## Tripeptidyl-peptidase 2 (MGAL_10B047648) in Mytilus galloprovincialis

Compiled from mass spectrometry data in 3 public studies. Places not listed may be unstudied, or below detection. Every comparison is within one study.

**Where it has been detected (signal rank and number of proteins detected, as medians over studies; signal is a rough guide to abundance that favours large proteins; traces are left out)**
  gill	#370 of 3600 (1 study)
  hemocytes	#570 of 1100 (1 study)
  oocytes	#1200 of 2700 (1 study)